**nop5 – Nucleolar protein 58, Drosophila melanogaster**

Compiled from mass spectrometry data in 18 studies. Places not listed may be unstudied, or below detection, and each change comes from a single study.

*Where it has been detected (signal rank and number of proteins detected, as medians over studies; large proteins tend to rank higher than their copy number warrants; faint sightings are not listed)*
- S2 cells  #230 of 1400 (1 study)
- S2 cells (Drosophila melanogaster with Cricket paralysis virus)  #230 of 1400 (1 study)
- trachea  #250 of 700 (1 study)
- male accessory gland  #420 of 1500 (1 study)
- S2R+ cells  #770 of 4200 (1 study)
- embryo  #490 of 1600 (1 study)
- midgut  #940 of 2400 (1 study)
- prepupa  #1600 of 6900 (1 study)
- whole body  #1400 of 4900 (2 studies, 670 to 2100)
- female reproductive tract  #1100 of 1700 (1 study)
- flight muscle  #1400 of 2200 (1 study)
- testis  #2200 of 5700 (1 study)
- head  #2200 of 5300 (3 studies, 1800 to 2600)
- larva  #2200 of 5100 (2 studies, 2100 to 2400)

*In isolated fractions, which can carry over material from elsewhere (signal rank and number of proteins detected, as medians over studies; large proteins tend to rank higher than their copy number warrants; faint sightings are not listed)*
- L2-4 cells, chromatin  #39 of 3400 (1 study)
- embryo, nuclear matrix  #30 of 1300 (1 study)
- embryo, nucleus  #120 of 3600 (1 study)
- L2-4 cells, soluble nuclear extract  #140 of 3800 (1 study)
- Kc167 cells, nucleus  #140 of 3600 (1 study)
- L2-4 cells, final pellet  #170 of 3300 (1 study)
- L2-4 cells, membranes  #440 of 3900 (1 study)
- L2-4 cells, cytoplasm  #470 of 3300 (1 study)